Title: Transport and Golgi organization protein 1 homolog (MIA3), Homo sapiens [Q5JRA6] (entries 1 to 278 of 834)

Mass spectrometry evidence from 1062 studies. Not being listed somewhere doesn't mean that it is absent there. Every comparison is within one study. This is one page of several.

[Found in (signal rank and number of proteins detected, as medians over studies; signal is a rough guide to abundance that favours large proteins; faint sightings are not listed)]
• NCI-H929 cells  no. 80 of 8500 (1 study)
• cultured breast cell line  no. 120 of 6900 (1 study)
• testis  no. 120 of 5700 (1 study)
• LNCaP AI cells  no. 150 of 6700 (1 study)
• GSC456 glioblastoma stem cells  no. 160 of 7000 (1 study)
• JJN-3 cells  no. 180 of 8400 (1 study)
• small airway  no. 100 of 2600 (1 study)
• mammary xenograft tumor (Homo sapiens with Mus musculus)  no. 200 of 8100 (1 study)
• MEL202 R625G-DEG cells  no. 250 of 7900 (1 study)
• prostate tumor orthograft (Homo sapiens with Mus musculus)  no. 180 of 3000 (1 study)
• KBM-7 cells  no. 300 of 7500 (1 study)
• ARPE-19 cells  no. 320 of 8300 (1 study)
• Huh7 cells (Homo sapiens with MERS coronavirus)  no. 300 of 6900 (1 study)
• MCF7 and T47D cells  no. 310 of 7400 (1 study)
• K029A cells  no. 310 of 6600 (1 study)
• HFFF-TERT fibroblasts (Homo sapiens with Human betaherpesvirus 5)  no. 330 of 7000 (2 studies, 250 to 410)
• fibroblasts (Homo sapiens with Human betaherpesvirus 5)  no. 320 of 6900 (1 study)
• TEX cells  no. 330 of 6800 (1 study)
• iPSC-derived neural cells  no. 370 of 8300 (1 study)
• valve interstitial cells  no. 370 of 7600 (1 study)
• KM12L4a cells  no. 320 of 5600 (1 study)
• fibroblasts (Homo sapiens with Murine respirovirus)  no. 360 of 7300 (1 study)
• TT cells  no. 390 of 8100 (1 study)
• cervical squamous cell carcinoma cells  no. 350 of 6300 (1 study)
• iPSC-derived neuronal cells  no. 380 of 7600 (1 study)
• 1BR3-hTERT cells  no. 380 of 7400 (1 study)
• pancreatic neuroendocrine neoplasm  no. 390 of 7000 (1 study)
• LM2 cells  no. 410 of 7400 (1 study)
• HFFF2 cells (Homo sapiens with Human betaherpesvirus 5)  no. 400 of 6800 (1 study)
• proximal tubular epithelial cells  no. 390 of 6400 (1 study)
• MRC-5 cells (Homo sapiens with Simian adenovirus Y25 with Severe acute respiratory syndrome coronavirus 2)  no. 390 of 5900 (1 study)
• N/TERT-1 keratinocytes  no. 420 of 6900 (1 study)
• mesangial cells  no. 420 of 6800 (1 study)
• osteoblasts  no. 440 of 7100 (1 study)
• KYSE-270 cells  no. 480 of 8300 (1 study)
• TIG-3 cells  no. 450 of 6700 (1 study)
• fibroblasts (Homo sapiens with human cytomegalovirus)  no. 450 of 6600 (1 study)
• tumor  no. 440 of 6200 (1 study)
• KMS-34 cells  no. 380 of 4700 (1 study)
• OCI-Ly1 cells  no. 520 of 7900 (1 study)
• liver spheroids  no. 450 of 5900 (1 study)
• embryoid bodies  no. 500 of 7200 (1 study)
• synovial membrane  no. 490 of 7000 (1 study)
• NALM-6 cells  no. 530 of 8100 (1 study)
• kidney tubular epithelial cells  no. 590 of 9200 (1 study)
• giant cell tumor of bone cells  no. 510 of 7000 (1 study)
• RC-K8 cells  no. 550 of 7800 (1 study)
• Huh7 cells (Homo sapiens with SARS coronavirus)  no. 500 of 6500 (1 study)
• HFFF2 cells  no. 510 of 6700 (1 study)
• osteosarcoma cells  no. 550 of 7100 (1 study)
• LNCaP cells  no. 470 of 5000 (8 studies, middle half 220 to 800)
• NCI-H1568 cells  no. 600 of 7200 (1 study)
• pancreatic tumor  no. 650 of 8200 (2 studies, 520 to 780)
• ovarian clear cell carcinoma cells  no. 560 of 6100 (1 study)
• iPSC-derived cardioids  no. 480 of 4600 (1 study)
• urothelial cells (Homo sapiens with BK polyomavirus)  no. 640 of 7500 (1 study)
• pleura  no. 550 of 5500 (1 study)
• pericytes (Homo sapiens with Severe acute respiratory syndrome coronavirus 2)  no. 600 of 6500 (1 study)
• BT-20 cells  no. 670 of 8100 (1 study)
• urothelial cells  no. 650 of 7500 (1 study)
• foreskin fibroblasts  no. 640 of 7200 (1 study)
• renal proximal tubular epithelial cells  no. 660 of 7500 (1 study)
• pancreatic cancer cell lines  no. 460 of 3500 (1 study)
• renal proximal tubular epithelial cells (Homo sapiens with BK polyomavirus)  no. 690 of 7500 (1 study)
• pericytes (Homo sapiens with Human immunodeficiency virus 1 with Severe acute respiratory syndrome coronavirus 2)  no. 660 of 6500 (1 study)
• bone marrow plasma cells  no. 580 of 4900 (2 studies, 160 to 1000)
• A549 cells (Homo sapiens with Simian adenovirus Y25 with Severe acute respiratory syndrome coronavirus 2)  no. 670 of 6400 (1 study)
• metastatic pancreatic ductal adenocarcinoma tumor  no. 710 of 7000 (1 study)
• A-498 cells  no. 740 of 7400 (1 study)
• Hep3B2.1-7 cells  no. 700 of 6600 (1 study)
• T-ALL cells  no. 760 of 7500 (1 study)
• HCCLM3 cells  no. 670 of 5800 (1 study)
• BeWo b30 cells  no. 560 of 4000 (1 study)
• head and neck squamous cell carcinoma tumor  no. 850 of 9200 (1 study)
• SNU-423 cells  no. 720 of 6600 (1 study)
• Ishikawa cells  no. 760 of 6800 (1 study)
• prostate tumor xenograft  no. 360 of 1500 (1 study)
• A549-hACE2 cells (Homo sapiens with Severe acute respiratory syndrome coronavirus 2)  no. 780 of 6700 (1 study)
• A549-hACE2 cells  no. 780 of 6700 (1 study)
• AsPC-1 cells  no. 700 of 5300 (2 studies, 300 to 1100)
• HFFF-TERT fibroblasts  no. 800 of 6900 (2 studies, 310 to 1300)
• Ewing sarcoma cells  no. 830 of 7300 (1 study)
• VCaP cells  no. 790 of 6300 (2 studies, 340 to 1200)
• pancreatic islets  no. 700 of 4700 (3 studies, 690 to 1900)
• HFFF-TERT fibroblasts (Homo sapiens with Vaccinia virus)  no. 860 of 6900 (2 studies, 350 to 1400)
• differentiated neural progenitor cells  no. 790 of 5900 (1 study)
• Flp-In T-REx 293 cells  no. 940 of 8300 (1 study)
• hepatic progenitor cells  no. 600 of 3400 (1 study)
• SF188 cells  no. 550 of 2800 (1 study)
• sweat  no. 320 of 920 (2 studies, 310 to 330)
• LS180 cells  no. 1100 of 11000 (1 study)
• SU.86.86 cells  no. 940 of 7900 (1 study)
• RH36 cells  no. 700 of 4300 (1 study)
• COR-L24 cells  no. 990 of 8500 (1 study)
• RERF-LC-KJ cells  no. 620 of 3300 (1 study)
• iPSC-derived retinal pigment epithelium  no. 950 of 7600 (1 study)
• THP-1 macrophages (Homo sapiens with Vaccinia virus)  no. 930 of 7200 (1 study)
• hepatocyte-like cells  no. 630 of 3300 (1 study)
• SK-MEL-28 cells  no. 1200 of 11000 (1 study)
• cancer cell lines  no. 940 of 6900 (2 studies, 770 to 1100)
• nasal mucosa  no. 750 of 4000 (1 study)
• SW1990 cells  no. 1000 of 7000 (1 study)
• kidney tubulointerstitium  no. 1000 of 6800 (1 study)
• D283 Med cells  no. 1200 of 9600 (1 study)
• hepatic stellate cells  no. 980 of 6400 (1 study)
• HaCaT cells (Homo sapiens with Human alphaherpesvirus 1)  no. 940 of 5800 (1 study)
• bone marrow mesenchymal stem cells  no. 920 of 5500 (2 studies, 400 to 1400)
• SGBS preadipocytes  no. 640 of 2600 (1 study)
• pericytes  no. 1000 of 6500 (1 study)
• retinal pigment epithelium  no. 1100 of 7100 (1 study)
• ABC-1 cells  no. 760 of 3300 (1 study)
• GP2d cells  no. 1000 of 6200 (1 study)
• synovial fibroblasts  no. 840 of 4100 (2 studies, 600 to 1100)
• gastric cancer cell lines  no. 1100 of 7500 (1 study)
• NBL-S cells  no. 830 of 3900 (1 study)
• stem cell-derived cerebral organoids  no. 990 of 5600 (1 study)
• Huh7 cells (Homo sapiens with Severe acute respiratory syndrome coronavirus 2)  no. 1000 of 5900 (2 studies, 810 to 1200)
• luminal progenitor cells  no. 1000 of 5800 (1 study)
• midbrain organoids  no. 1100 of 6300 (1 study)
• RPMI-8226 cells  no. 940 of 4900 (3 studies, 200 to 2600)
• MKN45 cells  no. 670 of 2400 (1 study)
• HBLAK cells  no. 680 of 2400 (1 study)
• kidney organoids  no. 850 of 3800 (2 studies, 380 to 1300)
• astrocytes (Homo sapiens with Human immunodeficiency virus 1 with Severe acute respiratory syndrome coronavirus 2)  no. 1000 of 5600 (1 study)
• hepatocytes  no. 830 of 3500 (7 studies, 640 to 1500)
• HT-1080 cells  no. 1300 of 8200 (3 studies, 660 to 2900)
• SK-N-SH cells (Homo sapiens with Severe acute respiratory syndrome coronavirus 2)  no. 960 of 4600 (1 study)
• lentoid bodies  no. 1300 of 8700 (1 study)
• 1321N1 cells  no. 1500 of 11000 (1 study)
• HL-60 cells  no. 1100 of 5500 (4 studies, 590 to 2000)
• astrocytes (Homo sapiens with Severe acute respiratory syndrome coronavirus 2)  no. 1100 of 5600 (1 study)
• 293T cells (Homo sapiens with Severe acute respiratory syndrome coronavirus 2)  no. 1200 of 7600 (1 study)
• ML-2 cells  no. 1100 of 5800 (1 study)
• prefrontal cortex  no. 1300 of 8500 (1 study)
• OV231 cells  no. 1200 of 7200 (1 study)
• Ewing sarcoma xenograft tumors (Homo sapiens with Mus musculus)  no. 1100 of 5600 (1 study)
• NB4 cells  no. 1100 of 6000 (1 study)
• T-REx-293 cells  no. 1200 of 7100 (2 studies, 740 to 1700)
• SKM-1 cells  no. 1100 of 6000 (1 study)
• embryonic stem cells  no. 1200 of 7100 (6 studies, 490 to 3800)
• 1411H cells  no. 670 of 2100 (1 study)
• cultured cancer cells  no. 1300 of 8300 (1 study)
• ERα-CALUX cells  no. 1000 of 4700 (1 study)
• HSMM-C3 cells  no. 960 of 4100 (1 study)
• OVCAR-8 cells  no. 1200 of 6300 (2 studies, 580 to 1800)
• OCI-AML2 cells  no. 1200 of 6100 (1 study)
• SNU-C5 cells (Homo sapiens with Escherichia coli)  no. 1400 of 9100 (1 study)
• Mast97 cells  no. 1400 of 8700 (1 study)
• CHME3 cells  no. 930 of 3800 (1 study)
• MRC-5 cells  no. 1000 of 4700 (2 studies, 390 to 1700)
• SNU-C5 cells  no. 1400 of 8000 (1 study)
• OCI-AML5 cells  no. 1200 of 5900 (1 study)
• SCC13 cells  no. 1100 of 4400 (1 study)
• prostate cancer cells  no. 1100 of 4500 (4 studies, 530 to 1400)
• iPSC-derived astrocytes (Homo sapiens with JC polyomavirus)  no. 1400 of 7600 (1 study)
• NCI-H1975 cells  no. 1500 of 7900 (1 study)
• HPAC cells  no. 1300 of 6100 (1 study)
• NCI-H660 cells  no. 1600 of 9500 (1 study)
• AC16 cells (Homo sapiens with Severe acute respiratory syndrome coronavirus 2)  no. 1100 of 4400 (1 study)
• 451Lu cells  no. 1000 of 4000 (1 study)
• prostate cancer organoids  no. 1400 of 7100 (1 study)
• sperm  no. 1100 of 4500 (6 studies, 500 to 3200)
• Calu-3 cells (Homo sapiens with Severe acute respiratory syndrome coronavirus 2)  no. 1400 of 7400 (3 studies, 510 to 3100)
• MD55A3 cells  no. 1500 of 7700 (1 study)
• NUGC-4 cells  no. 810 of 2300 (1 study)
• 22Rv1 cells  no. 1200 of 5100 (8 studies, middle half 620 to 1900)
• astrocytes  no. 1300 of 5600 (1 study)
• CHP-212 cells  no. 740 of 1900 (1 study)
• PLB-985 cells  no. 1300 of 5900 (1 study)
• meningioma  no. 790 of 2100 (1 study)
• NB1 cells  no. 1600 of 8300 (2 studies, 200 to 2900)
• pancreas  no. 1000 of 3600 (6 studies, 880 to 1400)
• Caco-2 cells (Homo sapiens with Severe acute respiratory syndrome coronavirus 2)  no. 1300 of 5200 (3 studies, 1100 to 1600)
• honeycomb cyst airway  no. 1000 of 3500 (1 study)
• KG-1a cells  no. 1300 of 6000 (1 study)
• hTERT RPE-1 cells  no. 1500 of 7100 (3 studies, 510 to 3300)
• RPE1 cells  no. 1300 of 5100 (2 studies, 1200 to 1300)
• urine  no. 790 of 2000 (5 studies, 550 to 930)
• liver  no. 1200 of 4800 (18 studies, middle half 880 to 1700)
• pancreatic stellate cells  no. 1200 of 4200 (1 study)
• iPSC-derived cardiac cells  no. 1500 of 6800 (1 study)
• bile duct  no. 1200 of 4600 (1 study)
• KCNR cells  no. 1700 of 8700 (1 study)
• LS1034 cells  no. 1600 of 7900 (1 study)
• liver sinusoidal endothelial cells  no. 1500 of 6800 (1 study)
• KG-1 cells  no. 1400 of 6000 (1 study)
• EOL-1 cells  no. 1400 of 5900 (1 study)
• HEK293T cells (Homo sapiens with Human immunodeficiency virus 1)  no. 550 of 890 (1 study)
• urothelial tumoroids  no. 1100 of 3800 (1 study)
• NCM460 cells  no. 680 of 1300 (1 study)
• MAST109 cells  no. 1700 of 8700 (1 study)
• SIG-M5 cells  no. 1400 of 5800 (1 study)
• A673 cells  no. 1400 of 5900 (2 studies, 810 to 2100)
• Huh7 cells  no. 1600 of 7200 (11 studies, middle half 910 to 2500)
• colon organoids  no. 1400 of 5400 (2 studies, 880 to 1900)
• naive pluripotent stem cells  no. 1200 of 4300 (1 study)
• HSC-6 cells  no. 1100 of 3200 (1 study)
• A549-ACE2 cells  no. 1400 of 5700 (3 studies, 430 to 3600)
• Panc 10.05 cells  no. 1400 of 5500 (1 study)
• cholangiocytes  no. 1700 of 7500 (1 study)
• MFM223 and MDA-MB-231 cells  no. 1600 of 6900 (1 study)
• A549-ACE2 cells (Homo sapiens with Severe acute respiratory syndrome coronavirus 2)  no. 1400 of 5700 (3 studies, 440 to 3400)
• A549 cells (Homo sapiens with Severe acute respiratory syndrome coronavirus 2)  no. 1300 of 4500 (3 studies, 1000 to 2500)
• BT-549 cells  no. 1500 of 5900 (4 studies, 520 to 3100)
• HMy2.C1R cells  no. 1700 of 7700 (1 study)
• U937 cells  no. 1500 of 5800 (5 studies, 1200 to 2500)
• WM239A cells  no. 1600 of 7200 (1 study)
• H4 cells  no. 1400 of 5100 (1 study)
• MDA-MB-468 cells  no. 1600 of 6700 (3 studies, 1300 to 1900)
• HFE145 cells  no. 960 of 2400 (1 study)
• DKFZ-BT66 cells  no. 1500 of 5700 (1 study)
• Hs 578T cells  no. 1500 of 5600 (2 studies, 490 to 2500)
• HCT-15 cells  no. 1500 of 5900 (2 studies, 610 to 2400)
• mesenchymal stem cells  no. 1600 of 6300 (3 studies, 380 to 2300)
• GAMG cells  no. 1700 of 7000 (2 studies, 1400 to 1900)
• induced hepatocytes  no. 1500 of 5900 (1 study)
• ME-1 cells  no. 1500 of 5800 (1 study)
• PC-3 cells  no. 1500 of 5800 (10 studies, middle half 1200 to 1800)
• PSN1 cells  no. 1900 of 8900 (1 study)
• RS4;11 cells  no. 1500 of 5800 (1 study)
• medulloblastoma  no. 1800 of 7700 (2 studies, 950 to 2600)
• BLM cells  no. 1800 of 7700 (1 study)
• bone marrow stromal stem cells  no. 1200 of 3700 (1 study)
• hepatocyte spheroids  no. 1200 of 3200 (3 studies, 1100 to 1800)
• Mono-Mac-6 cells  no. 1600 of 6000 (1 study)
• induced neurons  no. 1800 of 7600 (3 studies, 740 to 2000)
• U-87 MG cells  no. 1800 of 7900 (2 studies, 1400 to 2200)
• PeTa cells  no. 1200 of 3700 (1 study)
• SET-2 cells  no. 1600 of 5900 (1 study)
• skeletal muscle myotubes  no. 1200 of 3300 (1 study)
• VL-17A cells  no. 1600 of 6100 (1 study)
• exocrine pancreas  no. 1600 of 5800 (2 studies, 1500 to 1600)
• MM6 cells  no. 1600 of 5900 (1 study)
• BxPC-3 cells  no. 1200 of 3400 (2 studies)
• A549 cells (Homo sapiens with Human adenovirus C serotype 5)  no. 1600 of 5600 (1 study)
• ACH-3P cells  no. 1100 of 2600 (1 study)
• primary hepatocytes  no. 1500 of 5400 (2 studies, 1100 to 2000)
• induced pluripotent stem cells  no. 1800 of 7300 (17 studies, middle half 1700 to 2400)
• iPSC-derived cortical neurons  no. 1500 of 5500 (2 studies, 410 to 2700)
• aortic smooth muscle cells  no. 1500 of 5300 (1 study)
• SW620 cells  no. 1700 of 6800 (3 studies, 1300 to 3600)
• PL-21 cells  no. 1600 of 5700 (1 study)
• heart left ventricle  no. 1600 of 5500 (3 studies, 890 to 2700)
• kidney cortex  no. 1700 of 6200 (1 study)
• liver endothelial cells  no. 2000 of 8400 (1 study)
• SK-MEL-147 cells  no. 1900 of 8000 (1 study)
• lung microvascular endothelial cells  no. 1500 of 4600 (1 study)
• BT12 cells  no. 1000 of 2400 (1 study)
• HEK293T cells  no. 1600 of 5600 (40 studies, middle half 1100 to 2500)
• SD-1 cells  no. 1600 of 5700 (1 study)
• transplanted colon organoids  no. 1500 of 4700 (1 study)
• glioblastoma cells  no. 1800 of 6800 (4 studies, 1100 to 2600)
• bladder cancer cell lines  no. 1500 of 4900 (1 study)
• 293T cells  no. 1600 of 5400 (2 studies, 1300 to 1900)
• SUM159PT cells  no. 1700 of 6000 (4 studies, 550 to 3500)
• meibomian gland carcinoma cells  no. 1300 of 3800 (1 study)
• HEL92.1.7 cells  no. 1700 of 5800 (1 study)
• cardiac endothelial cells  no. 2000 of 8400 (1 study)
• breast tumor  no. 1400 of 4400 (6 studies, 850 to 2200)
• ovarian tumor  no. 1900 of 7300 (3 studies, 1600 to 2800)
• T2 cells  no. 1500 of 4700 (1 study)
• HFF-1 cells (Homo sapiens with Human betaherpesvirus 5)  no. 1600 of 5100 (1 study)
• HaCaT cells  no. 1800 of 7100 (4 studies, 960 to 3200)
• pancreatic duct-like organoids  no. 1600 of 5200 (2 studies, 1500 to 1700)
• RKO cells  no. 1800 of 6500 (6 studies, 510 to 2600)
• iPSC-derived microglia  no. 1800 of 6700 (2 studies, 680 to 2900)
• A549 cells (Homo sapiens with Influenza B virus)  no. 1600 of 5300 (1 study)
• Tig120 fibroblasts  no. 1300 of 3500 (1 study)
• urothelial tumor cells  no. 1400 of 3700 (1 study)
• cerebrospinal fluid  no. 820 of 1300 (3 studies, 730 to 1100)
• blood outgrowth endothelial cells  no. 2000 of 8300 (1 study)
• OCI-AML3 cells  no. 1600 of 5100 (2 studies, 1400 to 1800)
• lung endothelial cells  no. 2100 of 8500 (1 study)
• SK-BR-3 cells  no. 1700 of 5600 (3 studies, 1200 to 2200)
• HEL cells  no. 1700 of 5500 (1 study)
• colon  no. 1500 of 4600 (4 studies, 1100 to 3000)
• MCF7-TR cells  no. 1300 of 3100 (1 study)
• DAOY cells  no. 1700 of 5900 (2 studies, 900 to 2600)